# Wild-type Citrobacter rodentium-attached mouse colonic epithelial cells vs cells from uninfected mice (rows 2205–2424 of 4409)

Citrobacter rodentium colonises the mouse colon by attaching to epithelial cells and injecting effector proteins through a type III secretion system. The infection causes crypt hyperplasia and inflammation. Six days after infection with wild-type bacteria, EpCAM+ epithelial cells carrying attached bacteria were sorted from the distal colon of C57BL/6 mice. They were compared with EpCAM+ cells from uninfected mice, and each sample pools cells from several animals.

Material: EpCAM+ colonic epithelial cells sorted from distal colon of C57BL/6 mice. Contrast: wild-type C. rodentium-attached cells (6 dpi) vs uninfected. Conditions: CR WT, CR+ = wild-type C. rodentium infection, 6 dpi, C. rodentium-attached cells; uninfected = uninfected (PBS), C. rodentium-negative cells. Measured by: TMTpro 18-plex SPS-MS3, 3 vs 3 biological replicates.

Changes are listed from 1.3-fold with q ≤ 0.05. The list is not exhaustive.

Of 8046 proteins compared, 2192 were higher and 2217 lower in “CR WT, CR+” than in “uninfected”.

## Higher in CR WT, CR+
* Glycine amidinotransferase, mitochondrial (Gatm) [Q9D964]: 2.5×, 3/3 agree
* Serum amyloid A-3 protein (Saa3) [P04918]: 2.5×, 3/3 agree
* Syntaxin-12 (Stx12) [Q9ER00]: 2.5×, 3/3 agree
* Refilin-B (Rflnb) [Q5SVD0]: 2.5×, 3/3 agree
* Retinaldehyde dehydrogenase 3 (Aldh1a3) [Q9JHW9]: 2.5×, 3/3 agree
* Beta-1,3-galactosyltransferase 5 (B3galt5) [Q9JI67]: 2.5×, 3/3 agree
* DNA helicase (uvrD) [D2TV17] from Citrobacter rodentium: 2.5×, 3/3 agree
* Z-DNA-binding protein 1 (Zbp1) [Q9QY24]: 2.5×, 3/3 agree
* Microtubule-associated protein 1 light chain 3 beta (Map1lc3b) [Q9CQV6]: 2.5×, 3/3 agree
* Mitoferrin-1 (Slc25a37) [Q920G8]: 2.5×, 3/3 agree
* Sodium- and chloride-dependent taurine transporter (Slc6a6) [O35316]: 2.5×, 3/3 agree
* Apolipoprotein A-I (Apoa1) [Q00623]: 2.4×, 3/3 agree
* E3 ubiquitin-protein ligase RNF128 (Rnf128) [Q9D304]: 2.4×, 3/3 agree
* Putative transferase (ROD_45421) [D2TNA8] from Citrobacter rodentium: 2.4×, 3/3 agree
* Asparagine synthetase [glutamine-hydrolyzing] (Asns) [Q61024]: 2.4×, 3/3 agree
* Protein phosphatase 1L (Ppm1l) [Q8BHN0]: 2.4×, 3/3 agree
* V-set and immunoglobulin domain-containing protein 1 (Vsig1) [Q9D2J4]: 2.4×, 3/3 agree
* E3 ubiquitin ligase TRIM40 (Trim40) [Q3UWA4]: 2.4×, 3/3 agree
* Stearoyl-CoA desaturase 2 (Scd2) [P13011]: 2.4×, 3/3 agree
* E3 ubiquitin-protein ligase NEURL3 (Neurl3) [Q8CJC5]: 2.4×, 3/3 agree
* Integrin beta-6 (Itgb6) [Q9Z0T9]: 2.4×, 3/3 agree
* Hydroxymethylglutaryl-CoA synthase, cytoplasmic (Hmgcs1) [Q8JZK9]: 2.4×, 3/3 agree
* Nucleobindin-2 (Nucb2) [P81117]: 2.4×, 3/3 agree
* Methylcytosine dioxygenase TET2 (Tet2) [Q4JK59]: 2.4×, 3/3 agree
* Bromodomain adjacent to zinc finger domain protein 1A (Baz1a) [O88379]: 2.4×, 3/3 agree
* Phosphatidate phosphatase LPIN1 (Lpin1) [Q91ZP3]: 2.4×, 3/3 agree
* Solute carrier family 49 member 4 (Slc49a4) [Q8BFQ6]: 2.4×, 3/3 agree
* Very long chain fatty acid elongase 1 (Elovl1) [Q9JLJ5]: 2.3×, 3/3 agree
* Ankyrin repeat and death domain-containing protein 1B (Ankdd1b) [Q14DN9]: 2.3×, 3/3 agree
* Dehydrodolichyl diphosphate synthase complex subunit Dhdds (Dhdds) [Q99KU1]: 2.3×, 3/3 agree
* DNA-directed RNA polymerase I subunit RPA34 (Polr1g) [Q76KJ5]: 2.3×, 3/3 agree
* Signal peptide peptidase-like 2A (Sppl2a) [Q9JJF9]: 2.3×, 3/3 agree
* Sp110 nuclear body protein (Sp110) [Q8BVK9]: 2.3×, 3/3 agree
* Phosphatidylinositol N-acetylglucosaminyltransferase subunit P (Pigp) [Q9JHG1]: 2.3×, 3/3 agree
* Src kinase-associated phosphoprotein 2 (Skap2) [Q3UND0]: 2.3×, 3/3 agree
* NGFI-A-binding protein 1 (Nab1) [Q61122]: 2.3×, 3/3 agree
* Ankyrin repeat domain-containing protein 22 (Ankrd22) [Q9D3J5]: 2.3×, 3/3 agree
* Apolipoprotein C-I (Apoc1) [P34928]: 2.3×, 3/3 agree
* Amphiregulin (Areg) [P31955]: 2.3×, 3/3 agree
* Vitronectin (Vtn) [P29788]: 2.3×, 3/3 agree
* Liprin-beta-1 (Ppfibp1) [Q8C8U0]: 2.3×, 3/3 agree
* Ribosomal protein eL22-like 1 (Rpl22l1) [Q9D7S7]: 2.3×, 3/3 agree
* Transmembrane protein 176A (Tmem176a) [Q9DCS1]: 2.3×, 3/3 agree
* Palmitoyltransferase ZDHHC13 (Zdhhc13) [Q9CWU2]: 2.3×, 3/3 agree
* Guided entry of tail-anchored proteins factor CAMLG (Camlg) [P49070]: 2.2×, 3/3 agree
* FERM domain-containing protein 4B (Frmd4b) [Q920B0]: 2.2×, 3/3 agree
* Epidermal growth factor receptor (Egfr) [Q01279]: 2.2×, 3/3 agree
* Msx2-interacting protein (Spen) [Q62504]: 2.2×, 3/3 agree
* Enhancer of polycomb homolog 1 (Epc1) [Q8C9X6]: 2.2×, 3/3 agree
* Ubiquitin-conjugating enzyme E2 J2 (Ube2j2) [Q6P073]: 2.2×, 3/3 agree
* Serum amyloid A-1 protein (Saa1) [P05366]: 2.2×, 3/3 agree
* Zinc finger and BTB domain-containing protein 7A (Zbtb7a) [O88939]: 2.2×, 3/3 agree
* Procollagen galactosyltransferase 1 (Colgalt1) [Q8K297]: 2.2×, 3/3 agree
* Armadillo repeat-containing X-linked protein 3 (Armcx3) [Q8BHS6]: 2.2×, 3/3 agree
* BEN domain-containing protein 3 (Bend3) [Q6PAL0]: 2.2×, 3/3 agree
* Peptidyl-prolyl cis-trans isomerase FKBP11 (Fkbp11) [Q9D1M7]: 2.2×, 3/3 agree
* Meteorin-like protein (Metrnl) [Q8VE43]: 2.2×, 3/3 agree
* Centrosomal protein of 55 kDa (Cep55) [Q8BT07]: 2.2×, 3/3 agree
* Large neutral amino acids transporter small subunit 1 (Slc7a5) [Q9Z127]: 2.2×, 3/3 agree
* Interferon regulatory factor 1 (Irf1) [P15314]: 2.2×, 3/3 agree
* Prominin-1 (Prom1) [O54990]: 2.2×, 3/3 agree
* All trans-polyprenyl-diphosphate synthase PDSS2 (Pdss2) [Q33DR3]: 2.2×, 3/3 agree
* Cyclin-dependent kinase 1 (Cdk1) [P11440]: 2.2×, 3/3 agree
* Probable L-ascorbate-6-phosphate lactonase (L ascorbate utilization protein G) (ulaG) [D2TN23] from Citrobacter rodentium: 2.2×, 3/3 agree
* Laminin subunit beta-3 (Lamb3) [Q61087]: 2.2×, 3/3 agree
* Serum paraoxonase/arylesterase 1 (Pon1) [P52430]: 2.1×, 3/3 agree
* Cytochrome c, somatic (Cycs) [P62897]: 2.1×, 3/3 agree
* Histone acetyltransferase type B catalytic subunit (Hat1) [Q8BY71]: 2.1×, 3/3 agree
* Huntingtin-interacting protein 1-related protein (Hip1r) [Q9JKY5]: 2.1×, 3/3 agree
* Very long chain fatty acid elongase 7 (Elovl7) [Q9D2Y9]: 2.1×, 3/3 agree
* RWD domain-containing protein 4 (Rwdd4) [Q9CPR1]: 2.1×, 3/3 agree
* Toll-like receptor 2 (Tlr2) [Q9QUN7]: 2.1×, 3/3 agree
* Fibronectin type-III domain-containing protein 3A (Fndc3a) [Q8BX90]: 2.1×, 3/3 agree
* Inactive tyrosine-protein kinase PRAG1 (Prag1) [Q571I4]: 2.1×, 3/3 agree
* Phospholipid-transporting ATPase VB (Atp10b) [B1AWN4]: 2.1×, 3/3 agree
* H-2 class I histocompatibility antigen, D-B alpha chain (H2-D1) [P01899]: 2.1×, 3/3 agree
* Uridine-cytidine kinase 2 (Uck2) [Q99PM9]: 2.1×, 3/3 agree
* DNA-directed RNA polymerase I subunit RPA1 (Polr1a) [O35134]: 2.1×, 3/3 agree
* Putative type I restriction modification system HsdS component (ROD_33371) [D2TNZ5] from Citrobacter rodentium: 2.1×, 3/3 agree
* Lipid transferase CIDEB (Cideb) [O70303]: 2.1×, 3/3 agree
* Condensin complex subunit 1 (Ncapd2) [Q8K2Z4]: 2.1×, 3/3 agree
* Mitoferrin-2 (Slc25a28) [Q8R0Z5]: 2.1×, 3/3 agree
* Stomatin (Stom) [P54116]: 2.1×, 3/3 agree
* Multifunctional procollagen lysine hydroxylase and glycosyltransferase LH3 (Plod3) [Q9R0E1]: 2.1×, 3/3 agree
* Homocysteine-responsive endoplasmic reticulum-resident ubiquitin-like domain member 1 protein (Herpud1) [Q9JJK5]: 2.1×, 3/3 agree
* Very long chain fatty acid elongase 5 (Elovl5) [Q8BHI7]: 2.1×, 3/3 agree
* Transcription regulator protein BACH1 (Bach1) [P97302]: 2×, 3/3 agree
* E3 ubiquitin-protein ligase MARCHF6 (Marchf6) [Q6ZQ89]: 2×, 3/3 agree
* Leukocyte surface antigen CD47 (Cd47) [Q61735]: 2×, 3/3 agree
* Interleukin-13 receptor subunit alpha-1 (Il13ra1) [O09030]: 2×, 3/3 agree
* Cadherin EGF LAG seven-pass G-type receptor 1 (Celsr1) [O35161]: 2×, 3/3 agree
* Thioredoxin-related transmembrane protein 2 (Tmx2) [Q9D710]: 2×, 3/3 agree
* Fibronectin type III domain-containing protein 3B (Fndc3b) [Q6NWW9]: 2×, 3/3 agree
* Inositol-3-phosphate synthase 1 (Isyna1) [Q9JHU9]: 2×, 3/3 agree
* Microtubule-actin cross-linking factor 1, isoforms 1/2/3/4 (Macf1) [Q9QXZ0]: 2×, 3/3 agree
* Leucine-rich repeat-containing protein 26 (Lrrc26) [Q91W20]: 2×, 3/3 agree
* Zinc finger MYM-type protein 5 (Zmym5) [Q3U2E2]: 2×, 3/3 agree
* Condensin complex subunit 2 (Ncaph) [Q8C156]: 2×, 3/3 agree
* Solute carrier family 13 member 2 (Slc13a2) [Q9ES88]: 2×, 3/3 agree
* Leucine-rich repeat-containing protein 59 (Lrrc59) [Q922Q8]: 2×, 3/3 agree
* Armadillo repeat-containing protein 10 (Armc10) [Q9D0L7]: 2×, 3/3 agree
* TLC domain-containing protein 2 (Tlcd2) [Q8VC26]: 2×, 3/3 agree
* IgE-binding protein (Iap) [P03975]: 2×, 3/3 agree
* Sodium-coupled neutral amino acid symporter 2 (Slc38a2) [Q8CFE6]: 2×, 3/3 agree
* Beta-1,4 N-acetylgalactosaminyltransferase 1 (B4galnt1) [Q09200]: 2×, 3/3 agree
* Structural maintenance of chromosomes protein 2 (Smc2) [Q8CG48]: 2×, 3/3 agree
* Peroxisome assembly protein 26 (Pex26) [Q8BGI5]: 2×, 3/3 agree
* Bifunctional methylenetetrahydrofolate dehydrogenase/cyclohydrolase, mitochondrial (Mthfd2) [P18155]: 2×, 3/3 agree
* Vesicle-associated membrane protein-associated protein A (Vapa) [Q9WV55]: 2×, 3/3 agree
* MAP7 domain-containing protein 1 (Map7d1) [A2AJI0]: 2×, 3/3 agree

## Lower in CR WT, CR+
* Lysosomal alpha-mannosidase (Man2b1) [O09159]: 1.7×, 3/3 agree
* Dihydrolipoyllysine-residue succinyltransferase component of 2-oxoglutarate dehydrogenase complex, mitochondrial (Dlst) [Q9D2G2]: 1.7×, 3/3 agree
* TBC1 domain family member 9B (Tbc1d9b) [Q5SVR0]: 1.7×, 3/3 agree
* Dihydrolipoyl dehydrogenase, mitochondrial (Dld) [O08749]: 1.7×, 3/3 agree
* Alpha-enolase (Eno1) [P17182]: 1.7×, 3/3 agree
* S-methyl-5'-thioadenosine phosphorylase (Mtap) [Q9CQ65]: 1.7×, 3/3 agree
* Vacuolar protein sorting-associated protein 54 (Vps54) [Q5SPW0]: 1.7×, 3/3 agree
* A-kinase anchor protein 7 isoform gamma (Akap7) [Q7TN79]: 1.7×, 3/3 agree
* MICOS complex subunit Mic60 (Immt) [Q8CAQ8]: 1.7×, 3/3 agree
* Ankyrin repeat domain-containing protein 40 (Ankrd40) [Q5SUE8]: 1.7×, 3/3 agree
* Kallikrein-1 (Klk1) [P15947]: 1.7×, 3/3 agree
* cGMP-inhibited 3',5'-cyclic phosphodiesterase 3A (Pde3a) [Q9Z0X4]: 1.7×, 3/3 agree
* Actin nucleation-promoting factor WASL (Wasl) [Q91YD9]: 1.7×, 3/3 agree
* ATP synthase F(0) complex subunit k, mitochondrial (Atp5mk) [Q78IK2]: 1.7×, 3/3 agree
* Mitochondrial sodium/calcium exchanger protein (Slc8b1) [Q925Q3]: 1.7×, 3/3 agree
* MICOS complex subunit MIC13 (Micos13) [Q8R404]: 1.7×, 3/3 agree
* RUN and FYVE domain-containing protein 2 (Rufy2) [Q8R4C2]: 1.7×, 3/3 agree
* Rap1 GTPase-GDP dissociation stimulator 1 (Rap1gds1) [E9Q912]: 1.7×, 3/3 agree
* Thioredoxin-related transmembrane protein 4 (Tmx4) [Q8C0L0]: 1.7×, 3/3 agree
* Prostaglandin reductase 1 (Ptgr1) [Q91YR9]: 1.7×, 3/3 agree
* Heterogeneous nuclear ribonucleoproteins A2/B1 (Hnrnpa2b1) [O88569]: 1.7×, 3/3 agree
* AN1-type zinc finger protein 2B (Zfand2b) [Q91X58]: 1.7×, 3/3 agree
* Protein scribble homolog (Scrib) [Q80U72]: 1.7×, 3/3 agree
* Dipeptidase 1 (Dpep1) [P31428]: 1.7×, 3/3 agree
* Signal transducing adapter molecule 1 (Stam) [P70297]: 1.7×, 3/3 agree
* Antiviral innate immune response receptor RIG-I (Rigi) [Q6Q899]: 1.7×, 3/3 agree
* Xaa-Pro aminopeptidase 1 (Xpnpep1) [Q6P1B1]: 1.7×, 3/3 agree
* FAS-associated death domain protein (Fadd) [Q61160]: 1.7×, 3/3 agree
* Cytoplasmic dynein 1 heavy chain 1 (Dync1h1) [Q9JHU4]: 1.7×, 3/3 agree
* Deoxyribose-phosphate aldolase (Dera) [Q91YP3]: 1.7×, 3/3 agree
* DEP domain-containing mTOR-interacting protein (Deptor) [Q570Y9]: 1.7×, 3/3 agree
* Protein deacetylase HDAC6 (Hdac6) [Q9Z2V5]: 1.7×, 3/3 agree
* Endoribonuclease ZC3H12A (Zc3h12a) [Q5D1E7]: 1.7×, 3/3 agree
* CTP synthase 2 (Ctps2) [P70303]: 1.7×, 3/3 agree
* SNARE-associated protein Snapin (Snapin) [Q9Z266]: 1.7×, 3/3 agree
* NADH dehydrogenase [ubiquinone] iron-sulfur protein 4, mitochondrial (Ndufs4) [Q9CXZ1]: 1.7×, 3/3 agree
* Short/branched chain specific acyl-CoA dehydrogenase, mitochondrial (Acadsb) [Q9DBL1]: 1.7×, 3/3 agree
* Lysophosphatidylcholine acyltransferase 1 (Lpcat1) [Q3TFD2]: 1.7×, 3/3 agree
* Probable proline--tRNA ligase, mitochondrial (Pars2) [Q8CFI5]: 1.7×, 3/3 agree
* Constitutive coactivator of PPAR-gamma-like protein 2 (Fam120c) [Q8C3F2]: 1.7×, 3/3 agree
* NADH dehydrogenase [ubiquinone] 1 alpha subcomplex subunit 7 (Ndufa7) [Q9Z1P6]: 1.7×, 3/3 agree
* Tudor domain-containing protein 7 (Tdrd7) [Q8K1H1]: 1.7×, 3/3 agree
* Actin-related protein 2/3 complex subunit 1B (Arpc1b) [Q9WV32]: 1.7×, 3/3 agree
* Mannose-1-phosphate guanylyltransferase catalytic subunit beta (Gmppb) [Q8BTZ7]: 1.7×, 3/3 agree
* Transmembrane protein 201 (Tmem201) [A2A8U2]: 1.7×, 3/3 agree
* NADH dehydrogenase [ubiquinone] iron-sulfur protein 2, mitochondrial (Ndufs2) [Q91WD5]: 1.7×, 3/3 agree
* Succinate--CoA ligase [ADP/GDP-forming] subunit alpha, mitochondrial (Suclg1) [Q9WUM5]: 1.7×, 3/3 agree
* NADH dehydrogenase [ubiquinone] 1 beta subcomplex subunit 9 (Ndufb9) [Q9CQJ8]: 1.7×, 3/3 agree
* FERM, ARHGEF and pleckstrin domain-containing protein 1 (Farp1) [F8VPU2]: 1.7×, 3/3 agree
* Harmonin (Ush1c) [Q9ES64]: 1.7×, 3/3 agree
* Cytoplasmic protein NCK2 (Nck2) [O55033]: 1.7×, 3/3 agree
* Isocitrate dehydrogenase [NAD] subunit alpha, mitochondrial (Idh3a) [Q9D6R2]: 1.7×, 3/3 agree
* Large ribosomal subunit protein P2 (Rplp2) [P99027]: 1.7×, 3/3 agree
* Tropomyosin alpha-4 chain (Tpm4) [Q6IRU2]: 1.7×, 3/3 agree
* Acyl-protein thioesterase 1 (Lypla1) [P97823]: 1.7×, 3/3 agree
* Vacuolar protein sorting-associated protein 29 (Vps29) [Q9QZ88]: 1.7×, 3/3 agree
* Threonine--tRNA ligase 2, cytoplasmic (Tars3) [Q8BLY2]: 1.7×, 3/3 agree
* Ribose-phosphate pyrophosphokinase 2 (Prps2) [Q9CS42]: 1.7×, 3/3 agree
* Peroxiredoxin-1 (Prdx1) [P35700]: 1.7×, 3/3 agree
* AP-3 complex subunit beta-1 (Ap3b1) [Q9Z1T1]: 1.7×, 3/3 agree
* Ferrochelatase, mitochondrial (Fech) [P22315]: 1.7×, 3/3 agree
* Succinate--CoA ligase [GDP-forming] subunit beta, mitochondrial (Suclg2) [Q9Z2I8]: 1.7×, 3/3 agree
* Ras-related protein R-Ras2 (Rras2) [P62071]: 1.7×, 3/3 agree
* Choline-phosphate cytidylyltransferase A (Pcyt1a) [P49586]: 1.7×, 3/3 agree
* GPI-N-acetylgalactosamine transferase PGAP4 (Pgap4) [Q91YV9]: 1.7×, 3/3 agree
* Essential MCU regulator, mitochondrial (Smdt1) [Q9DB10]: 1.7×, 3/3 agree
* Probable cytosolic iron-sulfur protein assembly protein CIAO1 (Ciao1) [Q99KN2]: 1.7×, 3/3 agree
* Gasdermin-D (Gsdmd) [Q9D8T2]: 1.7×, 3/3 agree
* IgG receptor FcRn large subunit p51 (Fcgrt) [Q61559]: 1.7×, 3/3 agree
* Electrogenic aspartate/glutamate antiporter SLC25A12, mitochondrial (Slc25a12) [Q8BH59]: 1.7×, 3/3 agree
* Villin-1 (Vil1) [Q62468]: 1.7×, 3/3 agree
* Myogenesis-regulating glycosidase (Myorg) [Q69ZQ1]: 1.7×, 3/3 agree
* Sideroflexin-2 (Sfxn2) [Q925N2]: 1.7×, 3/3 agree
* Phosphofurin acidic cluster sorting protein 1 (Pacs1) [Q8K212]: 1.7×, 3/3 agree
* Succinate-semialdehyde dehydrogenase, mitochondrial (Aldh5a1) [Q8BWF0]: 1.7×, 3/3 agree
* NADH dehydrogenase [ubiquinone] 1 beta subcomplex subunit 3 (Ndufb3) [Q9CQZ6]: 1.7×, 3/3 agree
* Cilia- and flagella-associated protein 418 (Cfap418) [Q3UJP5]: 1.7×, 3/3 agree
* NADH dehydrogenase [ubiquinone] 1 alpha subcomplex subunit 10, mitochondrial (Ndufa10) [Q99LC3]: 1.7×, 3/3 agree
* Monocarboxylate transporter 1 (Slc16a1) [P53986]: 1.7×, 3/3 agree
* Vacuolar protein sorting-associated protein 4B (Vps4b) [P46467]: 1.7×, 3/3 agree
* Alpha-galactosidase A (Gla) [P51569]: 1.7×, 3/3 agree
* Sepiapterin reductase (Spr) [Q64105]: 1.7×, 3/3 agree
* GDP-L-fucose synthase (Gfus) [P23591]: 1.7×, 3/3 agree
* RNA-binding protein EWS (Ewsr1) [Q61545]: 1.7×, 3/3 agree
* Choline dehydrogenase, mitochondrial (Chdh) [Q8BJ64]: 1.7×, 3/3 agree
* E3 ubiquitin-protein ligase RNF181 (Rnf181) [Q9CY62]: 1.7×, 3/3 agree
* Dihydropyrimidinase-related protein 3 (Dpysl3) [Q62188]: 1.7×, 3/3 agree
* Syntaxin-3 (Stx3) [Q64704]: 1.7×, 3/3 agree
* AFG1-like ATPase (Afg1l) [Q3V384]: 1.7×, 3/3 agree
* Retinol dehydrogenase 13 (Rdh13) [Q8CEE7]: 1.7×, 3/3 agree
* Protein phosphatase 1 regulatory subunit 14D (Ppp1r14d) [Q7TT52]: 1.7×, 3/3 agree
* 4-hydroxy-2-oxoglutarate aldolase, mitochondrial (Hoga1) [Q9DCU9]: 1.7×, 3/3 agree
* Nuclear receptor-binding protein 2 (Nrbp2) [Q91V36]: 1.7×, 3/3 agree
* ATP-dependent (S)-NAD(P)H-hydrate dehydratase (Naxd) [Q9CZ42]: 1.7×, 3/3 agree
* Growth factor receptor-bound protein 7 (Grb7) [Q03160]: 1.7×, 3/3 agree
* Phospholipid transfer protein (Pltp) [P55065]: 1.7×, 3/3 agree
* Iron-sulfur cluster transfer protein NUBPL (Nubpl) [Q9CWD8]: 1.7×, 3/3 agree
* Non-histone chromosomal protein HMG-14 (Hmgn1) [P18608]: 1.7×, 3/3 agree
* Stress-induced-phosphoprotein 1 (Stip1) [Q60864]: 1.7×, 3/3 agree
* Non-histone chromosomal protein HMG-17 (Hmgn2) [P09602]: 1.7×, 3/3 agree
* COMM domain-containing protein 9 (Commd9) [Q8K2Q0]: 1.7×, 3/3 agree
* Alpha-ketoglutarate dehydrogenase component 4 (Kgd4) [Q9CQX8]: 1.7×, 3/3 agree
* SNF-related serine/threonine-protein kinase (Snrk) [Q8VDU5]: 1.7×, 3/3 agree
* Charged multivesicular body protein 1a (Chmp1a) [Q921W0]: 1.7×, 3/3 agree
* Heterogeneous nuclear ribonucleoprotein F (Hnrnpf) [Q9Z2X1]: 1.7×, 3/3 agree
* Cytochrome c oxidase subunit 6C (Cox6c) [Q9CPQ1]: 1.7×, 3/3 agree
* WAS/WASL-interacting protein family member 2 (Wipf2) [Q6PEV3]: 1.7×, 3/3 agree
* Divergent protein kinase domain 1A (Dipk1a) [Q9D6I7]: 1.7×, 3/3 agree
* Synaptotagmin-7 (Syt7) [Q9R0N7]: 1.7×, 3/3 agree
* NADH dehydrogenase [ubiquinone] 1 beta subcomplex subunit 10 (Ndufb10) [Q9DCS9]: 1.7×, 3/3 agree